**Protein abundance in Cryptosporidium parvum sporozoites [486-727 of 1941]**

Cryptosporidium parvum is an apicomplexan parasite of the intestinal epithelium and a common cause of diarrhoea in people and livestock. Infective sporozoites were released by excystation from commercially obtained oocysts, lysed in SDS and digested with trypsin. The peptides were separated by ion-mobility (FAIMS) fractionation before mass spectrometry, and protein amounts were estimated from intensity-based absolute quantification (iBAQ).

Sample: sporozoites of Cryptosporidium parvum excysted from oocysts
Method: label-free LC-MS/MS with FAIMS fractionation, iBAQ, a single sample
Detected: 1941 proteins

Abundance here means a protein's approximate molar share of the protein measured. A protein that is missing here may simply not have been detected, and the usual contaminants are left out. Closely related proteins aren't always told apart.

cgd1_570 (Predicted secreted protein, signal peptide) [Q5CT05]: 130 ppm; cgd4_1770 (Altered inheritance of mitochondria protein 24, mitochondrial) [Q5CR81]: 130 ppm; CPATCC_0017420 (Alpha/Beta hydrolase) [Q5CQL0]: 130 ppm; cgd4_1170 (26S proteasome regulatory subunit S4 like AAA ATpase) [Q5CQD4]: 130 ppm; CPATCC_0010270 (Small GTP-binding protein domain containing protein) [A3FPR1]: 130 ppm; cgd6_4470 (Putative low complexity protein with signal peptide) [Q5CWM6]: 130 ppm; cgd8_4760 (Arginine n-methyltransferase) [Q5CVA9]: 130 ppm; CPATCC_0016960 (ABC transporter protein) [A3FPX9]: 130 ppm; cgd2_2790 (C3H1-type domain-containing protein) [Q5CTJ0]: 130 ppm; cgd3_3440 (Heat shock protein HSP70, mitochondrial) [Q5CUB9]: 130 ppm; CPATCC_0007680 (Mitochondrial NADH dehydrogenase) [Q5CYL3]: 130 ppm; cgd6_3640 (Protein disulfide isomerase secreted protein with thioredoxin, signal peptide plus ER retention motif) [Q5CWU9]: 120 ppm; cgd5_60 (Centrin like protein with 4x EF hands) [Q5CS65]: 120 ppm; cgd5_10 (Signal peptide containing protein) [Q5CS70]: 120 ppm; cgd4_3400 (Putative long chain fatty acyl CoA synthetase having a signal peptide) [Q5CQT5]: 120 ppm; CPATCC_0001230 (Coronin) [Q5CW94]: 120 ppm.
CPATCC_0009330 (Sm-like protein Lsm7) [Q5CY65]: 120 ppm; CPATCC_0031530 (Acyl-CoA synthetase) [Q5CV15]: 120 ppm; CPATCC_0027380 (ARF1/2 like small Gtpase) [A3FQ99]: 120 ppm; cgd4_2460 (Uncharacterized protein) [Q5CR18]: 120 ppm; CPATCC_0021340 (UBX/SEP domain containing protein) [A3FQQ3]: 120 ppm; cgd3_1960 (Histone deacetylase complex subunit SAP30 Sin3 binding domain-containing protein) [Q5CUP8]: 120 ppm; CPATCC_0027890 (Uncharacterized protein) [CPATCC_0027890-RA-p1]: 120 ppm; cgd7_1960 (Membrane protein with multiple cysteines at the N-terminus) [Q5CYK7]: 120 ppm; CPATCC_0015540 (Uncharacterized protein) [Q5CWS4]: 120 ppm; cgd8_1760 (Secreted protein, signal peptide) [Q5CW37]: 120 ppm; cgd4_690 (Pyruvate:ferredoxin oxidoreductase/NADPH-cytochrome P450 reductase PNO) [Q5CQH5]: 110 ppm; cgd5_70 (Phosphoenolpyruvate carboxylase) [Q5CS64]: 110 ppm; cgd7_3880 (DNAJ domain protein sec63 ortholog, 4 transmembrane domains) [Q5CY30]: 110 ppm; cgd1_1290 (Apicomplexa specific secreted protein Pf (23508265), signal peptide) [Q5CSU4]: 110 ppm; cgd6_1660 (Uncharacterized protein) [Q5CXC2]: 110 ppm; cgd6_3380 (Eukaryotic peptide chain release factor subunit 1) [Q5CWX1]: 110 ppm.
CPATCC_0008480 (Serine/threonine-protein phosphatase) [A3FPP2]: 110 ppm; cgd7_4940 (Glutamate-5-semialdehyde dehydrogenase) [Q5CXU2]: 110 ppm; cgd4_3880 (Emap RNA binding domain protein (N terminal low complexity region)) [Q5CQN9]: 110 ppm; cgd7_4770 (DNA-directed RNA polymerase subunit) [Q5CXV6]: 110 ppm; cgd6_4570 (Glutamate synthetase, possible bacterial origin, beta-grasp+glutamate synthase catalytic domain) [Q5CWL6]: 110 ppm; CPATCC_0000730 (Signal peptide containing protein) [Q5CWE0]: 110 ppm; cgd7_4330 (Glycoprotein, putative) [Q5CXZ3]: 110 ppm; cgd6_3970 (Glutaredoxin-like protein 2 thioredoxin folds) [Q5CWS1]: 110 ppm; cgd3_600 (Uncharacterized protein) [Q5CV19]: 110 ppm; cgd4_590 (NTF2 domain-containing protein) [Q5CQI4]: 110 ppm; cgd1_3790 (Uncharacterized protein) [Q5CS77]: 110 ppm; cgd4_3580 (Protein kinase domain-containing protein) [Q5CQR8]: 110 ppm; CPATCC_0006270 (Prefoldin beta-like) [CPATCC_0006270-RA-p1]: 110 ppm; cgd7_2840 (Ubiquitin conjugating enzyme, putative) [A3FPP5]: 110 ppm; cgd2_1170 (Zinc finger protein) [Q5CTX6]: 110 ppm; cgd8_2490 (Uncharacterized protein) [Q5CVW9]: 110 ppm.
cgd2_1770 (Mannose-1-phosphate guanylyltransferase) [Q5CTS3]: 110 ppm; cgd8_3730 (Uncharacterized protein) [Q5CVK4]: 100 ppm; cgd4_260 (WD repeat protein) [Q5CQL4]: 100 ppm; cgd1_3500 (Thrombospondin related adhesive protein) [Q5CSA5]: 100 ppm; CPATCC_0003670 (Methionyl-tRNA synthetase) [Q5CVN0]: 100 ppm; cgd2_2020 (Uncharacterized protein) [Q5CTR0]: 100 ppm; cgd6_4130 (Anamorsin homolog) [Q5CWQ7]: 100 ppm; cgd4_3470 (Transmembrane protein) [Q5CQS9]: 100 ppm; cgd6_4660 (Putative apicomplexan-specific protein) [Q5CWK9]: 100 ppm; cgd3_1330 (Uncharacterized protein) [Q5CUV6]: 100 ppm; cgd2_3210 (Uncharacterized protein) [Q5CTF7]: 100 ppm; cgd8_680 (Large low complexity protein with repeats) [Q5CPV2]: 100 ppm; CPATCC_0004000 (DNAJ like chaperone) [Q5CVK0]: 99 ppm; cgd5_1440 (Large protein with signal peptide) [Q5CRU5]: 98 ppm; cgd8_4400 (Transcription elongation factor TFIIS) [Q5CVE1]: 96 ppm; cgd8_2110 (MIR domain-containing protein) [Q5CW04]: 96 ppm.
cgd2_2480 (Methionine aminopeptidase 2) [Q5CTL9]: 95 ppm; CPATCC_0030930 (Adenosylhomocysteinase) [Q5CPH1]: 95 ppm; cgd7_4190 (Cation-transporting P-type ATpase with 11 or more transmembrane domains) [Q5CY06]: 95 ppm; CPATCC_0015430 (Small GTPase) [A3FPW2]: 95 ppm; cgd5_630 (Protein with 4 ankyrin repeats plus a bromodomain) [Q5CS17]: 94 ppm; CPATCC_0010430 (Ubiquitin-like protein) [A3FPR3]: 94 ppm; cgd8_2530 (Sushi-domain containing secreted protein with a signal peptide, low complexity region followed by a sushi domain) [Q5CVW6]: 94 ppm; cgd7_2400 (Chaperonin 10 Kd subunit, putative) [Q5CYG7]: 93 ppm; CPATCC_0036390 (LSM domain containing protein) [A3FQF4]: 92 ppm; cgd8_3190 (Endoplasmic reticulum oxidoreductin) [Q5CVQ4]: 92 ppm; cgd4_3550 (Secreted protein with signal peptide and 12 KAZAL repeats and a mucin-like stretch of threonines) [Q5CQS1]: 92 ppm; cgd3_3580 (DRG-like OBG family GTpase fused to an RNA binding domain TGS domain, Fun11p) [Q5CUA6]: 92 ppm; CPATCC_0023560 (Fibronectin-binding protein A N-terminus domain containing protein) [Q5CRR4]: 91 ppm; CPATCC_0029120 (EF-hand domain containing protein) [Q5CTT0]: 91 ppm; cgd6_2600 (Uncharacterized protein) [Q5CX41]: 90 ppm; cgd5_2740 (Uncharacterized protein) [Q5CRH6]: 90 ppm.
cgd3_1230 (SPAC14C4.06c-like PWI+4CCCH domains) [Q5CUW5]: 90 ppm; cgd5_3460 (Nucleotidase (5-nucleotidase/2-cyclic phosphodiesterase) of the calcineurin superfamily) [Q5CRB6]: 89 ppm; CPATCC_0024230 (Prefoldin alpha-like protein) [Q5CRK6]: 89 ppm; CPATCC_0037760 (HIT-like domain containing protein) [Q5CSR7]: 89 ppm; cgd8_1780 (Uncharacterized protein) [Q5CW35]: 88 ppm; CPATCC_0027560 (DnaJ/Thioredoxin domain containing protein) [A3FQ97]: 88 ppm; cgd2_870 (Drosophila CG6013 like HMG domain containing protein with a coiled coil region at the N-terminus) [Q5CTZ9]: 87 ppm; CPATCC_0004370 (RNA recognition motif domain containing protein) [Q5CVG4]: 87 ppm; CPATCC_0006500 (Signal recognition particle SRP9/SRP14 subunit) [CPATCC_0006500-RA-p1]: 86 ppm; CPATCC_0032220 (Centrin) [A3FQ20]: 85 ppm; cgd4_3770 (Eukaryotic translation initiation factor 3 subunit C) [Q5CQQ0]: 85 ppm; CPATCC_0024550 (Uncharacterized protein) [Q5CRH7]: 85 ppm; cgd7_5100 (Protein disulfide isomerase, signal peptide plus ER retention motif) [Q5CXS7]: 85 ppm; cgd8_2460 (SAP domain-containing protein) [Q5CVX2]: 84 ppm; cgd5_2330 (Actin) [Q5CRL6]: 84 ppm; cgd2_940 (Signal peptide plus transmembrane domain or GPI anchor) [Q5CTZ4]: 83 ppm.
CPATCC_0003440 (Importin) [Q5CVP7]: 83 ppm; CPATCC_0002470 [CPATCC_0002470-RA-p1]: 83 ppm; cgd1_630 (Uncharacterized protein) [Q5CT02]: 83 ppm; CPATCC_0007880 (RuvB-like helicase) [A3FPN6]: 83 ppm; cgd3_3940 (Predicted membrane associated protein) [Q5CU75]: 83 ppm; cgd8_2200 (BRG1/brm-associated factor 53A like actin) [Q5CVZ6]: 83 ppm; cgd2_2350 (MA3 domain containing protein) [Q5CTN0]: 83 ppm; CPATCC_0031890 (Uncharacterized protein) [CPATCC_0031890-RA-p1]: 82 ppm; CPATCC_0019940 (Like-Sm (LSM) domain containing protein) [A3FQL4]: 82 ppm; cgd8_3600 (Coiled coil protein) [Q5CVL6]: 82 ppm; cgd2_1020 (Proteasome regulatory subunit Rpn9, PINT domain) [Q5CTY7]: 82 ppm; CPATCC_0024010 (Small nuclear ribonucleoprotein D1/ SM domain containing protein) [Q5CRM6]: 82 ppm; cgd5_2570 (Uncharacterized protein) [Q5CRJ2]: 81 ppm; cgd7_1090 (NTF2 domain-containing protein) [Q5CYT5]: 81 ppm; cgd8_2100 (RAN binding domain) [Q5CW05]: 81 ppm; CPATCC_0030090 (Bacterial surface antigen (D15)) [Q5CU08]: 80 ppm.
CPATCC_0004270 (26S proteasome regulatory subunit C-terminal/Proteasome component domain containing protein) [Q5CVH2]: 80 ppm; CPATCC_0032590 (Uncharacterized protein) [Q5CUS8]: 80 ppm; CPATCC_0018100 (Phosphomannomutase) [Q5CQF1]: 80 ppm; CPATCC_0005740 (Ankyrin repeat-containing protein) [A3FPL4]: 80 ppm; cgd4_3090 (Oocyst wall protein 6) [Q5CQV9]: 79 ppm; cgd2_2130 (Probable ATP-dependent 6-phosphofructokinase) [Q5CTQ1]: 79 ppm; CPATCC_0002240 (Activator of Hsp90 ATPase N-terminal/ TPR repeat domain-containing protein) [A3FPY6]: 79 ppm; cgd7_2900 (26S proteasome regulatory subunit, inactive JAB domain protein) [Q5CYC3]: 78 ppm; cgd3_660 (Uncharacterized protein) [Q5CV13]: 78 ppm; cgd6_510 (Synaptobrevin/VAMP-like protein) [Q5CXM1]: 78 ppm; CPATCC_0010510 (Prefoldin subunit 2) [A3FPR4]: 78 ppm; cgd4_3050 (Abhydrolase_2 domain-containing protein) [Q5CQW3]: 78 ppm; CPATCC_0022640 (PP2C like phosphatase) [Q5CRZ9]: 78 ppm; CPATCC_0007580 (Uncharacterized protein) [CPATCC_0007580-RA-p1]: 77 ppm; cgd3_3970 (Yer007c-ap/MCT-1 like PUA RNA binding domain containing protein) [Q5CU73]: 77 ppm; cgd2_2640 (Uncharacterized protein) [Q5CTK3]: 77 ppm.
CPATCC_0020610 (unspecified product) [CPATCC_0020610-RA-p1]: 76 ppm; cgd4_3070 (Uncharacterized protein) [Q5CQW1]: 76 ppm; cgd6_60 (Uncharacterized protein) [Q5CPK3]: 75 ppm; CPATCC_0019870 (DnaJ domain containing protein) [Q5CQY9]: 75 ppm; cgd2_3550 (Hypothetical low complexity protein) [Q5CTC7]: 74 ppm; cgd6_2310 (CpTSP6 extracellular membrane-associated protein with a signal peptide, an apple domain, TSP1 domain and a C-terminal transmembrane domain) [Q5CX66]: 74 ppm; cgd8_2160 (Poly(ADP-ribose) glycohydrolase) [Q5CW00]: 74 ppm; CPATCC_0034850 (Isoleucine-tRNA synthetase) [A3FQ48]: 74 ppm; cgd3_3950 (PUG domain fused to an UBA domain) [Q5CU74]: 74 ppm; cgd8_2890 (SUI1 domain-containing protein) [Q5CVT0]: 73 ppm; CPATCC_0027740 (Uncharacterized protein) [Q5CTH0]: 73 ppm; cgd5_4170 (PP2C like protein phosphatase) [Q5CQ46]: 73 ppm; CPATCC_0000630 (alpha/beta hydrolase fold-containing protein) [Q5CPW1]: 72 ppm; cgd7_3030 (Importin/karyopherin) [Q5CYB0]: 72 ppm; cgd3_4010 (Conserved protein) [Q5CU69]: 72 ppm; cgd8_3560 (Predicted secreted protein) [Q5CVM0]: 71 ppm.
CPATCC_0000610 (Proteasome regulatory complex Rpn1 subunit) [Q5CPW2]: 71 ppm; CPATCC_0019750 (Peptidase M24) [Q5CQX6]: 71 ppm; cgd1_660 (Predicted secreted protein, signal peptide) [Q5CSZ9]: 71 ppm; cgd5_850 (V-type proton ATPase subunit F) [Q5CRZ8]: 71 ppm; CPATCC_0014700 (Uncharacterized protein) [Q5CWZ5]: 70 ppm; cgd2_2210 (Proteasome regulatory subunit Rpn7/26S proteasome subunit 6, PINT domain containing protein) [Q5CTP3]: 70 ppm; cgd2_360 (Eukaryotic translation initiation factor 3 subunit B) [Q5CPL7]: 70 ppm; cgd8_4570 (Uncharacterized protein) [Q5CVC7]: 69 ppm; CPATCC_0007390 (GTPase domain-containing signal recognition particle SRP54 subunit) [Q5CYN6]: 69 ppm; CPATCC_0013080 (Ataxin-2 C-terminal/MIF4G domain containing protein) [Q5CXC8]: 69 ppm; cgd4_3950 (RPN2/26s proteasome regulatory subunit) [Q5CPU8]: 69 ppm; cgd4_4330 (Uncharacterized protein) [Q5CPR6]: 68 ppm; CPATCC_0010050 (Clathrin adaptor complex small chain/Longin-like domain containing protein) [CPATCC_0010050-RA-p1]: 68 ppm; CPATCC_0022550 (Malic oxidoreductase) [Q5CS07]: 68 ppm; CPATCC_0011470 (Hemogen) [Q5CXN5]: 66 ppm; cgd7_5330 (Thioredoxin/PDI, cyanobacterial type, signal peptide plus 4 transmembrane domains) [Q5CXQ4]: 66 ppm.
cgd2_3920 (eIF4G eukaryotic initiation factor 4, Nic domain containing protein) [Q5CT94]: 66 ppm; CPATCC_0035730 (Uncharacterized protein) [CPATCC_0035730-RA-p1]: 65 ppm; cgd6_4970 (Hsp60 GroEL-like chaperone (ATpase), predicted mitochondrial) [Q5CWI3]: 65 ppm; cgd8_10 (Uncharacterized protein) [Q5CQ14]: 65 ppm; cgd2_930 (Peptidaseinsulinase-like peptidase) [Q5CTZ5]: 64 ppm; cgd5_1480 (Cysteine rich protein having a signal peptide) [Q5CRU1]: 64 ppm; cgd1_3480 (Eukaryotic translation initiation factor 3 subunit M) [Q5CSA7]: 64 ppm; CPATCC_0028810 (signal peptide/transmembrane domain containing protein) [Q5CTR2]: 64 ppm; cgd1_2060 (Rab2 GTPase, putative) [A3FQD8]: 63 ppm; CPATCC_0030100 (NSF attachment protein) [Q5CU09]: 63 ppm; CPATCC_0003450 (Uncharacterized protein) [CPATCC_0003450-RA-p1]: 63 ppm; cgd5_3200 (Putative acyl-CoA synthetase) [Q5CRD8]: 63 ppm; cgd8_2800 (Extracellular protein with a signal peptide, a mucin-like stretch of threonine residues and 6 notch domains possible mucin) [Q5CVT9]: 63 ppm; cgd4_2120 (PX domain containing protein) [Q5CR48]: 62 ppm; cgd7_4420 (Calcine) [Q5CXY7]: 62 ppm; cgd3_3400 (Replication factor A protein 3) [Q5CUC3]: 62 ppm.
cgd1_1870 (Uncharacterized protein) [Q5CSP1]: 62 ppm; cgd8_1530 (Ubiquitin carboxyl terminal hydrolase domain that is fused to a MATH domain) [Q5CW59]: 62 ppm; cgd7_1270 (Uncharacterized protein) [Q5CYR8]: 61 ppm; cgd2_1370 (Hypothetical coiled coil protein) [Q5CTV9]: 61 ppm; CPATCC_0032990 (Choline/ethanolamine kinase) [Q5CUP2]: 61 ppm; cgd5_2070 (SPAC694.02. SKI family SFII helicase) [Q5CRN9]: 61 ppm; cgd3_1480 (Pp2c protein phosphatase 2 C, possible transmembrane domain near N-terminus) [Q5CUU1]: 61 ppm; cgd2_750 (Bub3bub3-like protein with WD40 repeats) [Q5CU10]: 61 ppm; CPATCC_0038370 (RNase L inhibitor-like protein) [A3FQC8]: 61 ppm; cgd6_2730 (Protein with signal peptide plus possible GPI signal or transmembrane domain at C-terminus) [Q5CX29]: 61 ppm; cgd2_3990 (Protein with signal peptide, ER retention motif and 4x EF hands) [Q5CT88]: 60 ppm; cgd7_4400 (Coronin) [Q5CXY9]: 60 ppm; cgd4_3970 (Signal peptide plus transmembrane domain or GPI anchor, proline rich, acidic stretches) [Q5CPU6]: 60 ppm; cgd8_3100 (valine--tRNA ligase) [Q5CVR2]: 59 ppm; cgd8_2470 (Uncharacterized protein) [Q5CVX1]: 59 ppm; cgd6_5310 (Uncharacterized protein) [Q5CWF4]: 59 ppm.
cgd8_1150 (Choline-phosphate cytidylyltransferase) [Q5CW97]: 59 ppm; CPATCC_0032390 (SAP domain containing protein) [Q5CUU6]: 58 ppm; cgd4_80 (Sac1p family protein) [Q5CQN0]: 58 ppm; cgd8_3090 (Proteasome activator p28/ Ki autoantigen) [Q5CVR3]: 58 ppm; CPATCC_0026490 (Secreted insulinase-like peptidase) [Q5CT63]: 57 ppm; cgd7_4840 (Phosducin related thioredoxin fold protein) [Q5CXU9]: 57 ppm; cgd8_1640 (PRA1 family protein) [Q5CW48]: 57 ppm; CPATCC_0018420 (Putative secreted protein with thr rich regions, possible mucin) [Q5CQC1]: 57 ppm; cgd2_370 (ARM repeats containing protein) [Q5CPL6]: 57 ppm; CPATCC_0003520 (Phenylalanyl-tRNA synthetase beta chain) [Q5CVP2]: 57 ppm; cgd7_1930 (FACT complex subunit) [Q5CYL0]: 57 ppm; cgd5_2020 (Extracellular protein) [Q5CRP3]: 57 ppm; CPATCC_0016470 (Serine protease,subtilase family,signal peptide) [Q5CWJ3]: 56 ppm; CPATCC_0011770 (Uncharacterized protein) [CPATCC_0011770-RA-p1]: 56 ppm; CPATCC_0011500 (IMP dehydrogenase/GMP reductase) [Q5CPK7]: 56 ppm; cgd7_1860 (P24 like gold domain protein, possible transmembrane region near C-terminus, signal peptide) [Q5CYL7]: 56 ppm.
cgd8_1400 (Glycerol-3-phosphate acyltransferase family, possible plant origin, possible signal peptide plus 2 transmembrane domains) [Q5CW72]: 56 ppm; CPATCC_0035640 (Dynein family light intermediate chain) [CPATCC_0035640-RA-p1]: 56 ppm; cgd5_690 (Extracellular protein with a ricin domain and a family 2 glycosyltransferase domain) [Q5CS12]: 55 ppm; cgd8_4470 (Uncharacterized protein) [A3FQ03]: 55 ppm; cgd6_2720 (Uncharacterized protein) [Q5CX30]: 55 ppm; CPATCC_0034340 (phenylalanyl-tRNA synthetase) [Q5CUD1]: 55 ppm; cgd7_4060 (Signal recognition particle subunit SRP72) [Q5CY17]: 55 ppm; cgd4_3040 (cysteine desulfurase) [Q5CQW4]: 55 ppm; cgd4_3630 (Uncharacterized protein) [Q5CQR3]: 55 ppm; cgd6_3540 (Archeo-eukaryotice exosomal RNAse PH) [Q5CWV7]: 55 ppm; cgd4_3460 (Uncharacterized protein) [Q5CQT0]: 54 ppm; cgd3_500 (Putative fucose translocator with 8 transmembrane domains, within locus of 3 paralogous genes) [Q5CV29]: 54 ppm; cgd6_4110 (Uncharacterized protein) [Q5CWQ9]: 54 ppm; CPATCC_0036520 (Uncharacterized protein) [CPATCC_0036520-RA-p1]: 54 ppm; cgd1_930 (U2 snrnp-specific A protein) [Q5CSX8]: 54 ppm; CPATCC_0038280 (RRM domain protein) [Q5CSW5]: 53 ppm.
cgd6_1510 (Polycystin cation channel PKD1/PKD2 domain-containing protein) [Q5CXD6]: 53 ppm; cgd2_3730 (GST_C domain-containing protein) [Q5CTB1]: 53 ppm; cgd1_1410 (Uncharacterized protein) [Q5CST4]: 53 ppm; cgd3_1780 (Uncharacterized protein) [Q5CUR4]: 52 ppm; CPATCC_0013700 (GTpase translation initiation factor IF2) [Q5CX78]: 52 ppm; cgd4_3450 (Large low complexity protein with signal peptide, within large locus of signal peptide containing proteins) [Q5CQT1]: 52 ppm; cgd7_1600 (Ribosomal protein of the PO/L10 family) [Q5CYP0]: 52 ppm; CPATCC_0035950 (HAD-superfamily hydrolase subfamily IIB) [Q5CSB9]: 52 ppm; cgd8_3170 (Aminoacyl-tRNA hydrolase) [A3FPZ3]: 52 ppm; cgd2_2550 (Uncharacterized protein) [Q5CTL2]: 51 ppm; cgd3_2360 (Putative nucleoporin, FG-rich motifs within N-terminal region) [Q5CUL4]: 51 ppm; CPATCC_0026090 (vacuolar ATP synthase subunit d) [Q5CRC6]: 51 ppm; cgd1_3640 (Uncharacterized protein) [Q5CS91]: 51 ppm; cgd5_2180 (Large low complexity protein with proline/alanine-rich repeat) [Q5CRN0]: 51 ppm; cgd4_940 (Uncharacterized protein) [Q5CQF3]: 51 ppm; CPATCC_0009830 (ubiquitin-like autophagy protein Atg8) [A3FPQ4]: 51 ppm.
CPATCC_0014280 (RNA recognition motif domain containing protein) [Q5CX28]: 51 ppm; CPATCC_0003820 (Predicted integral membrane protein, 7-pass transmembrane domain) [Q5CVL5]: 51 ppm.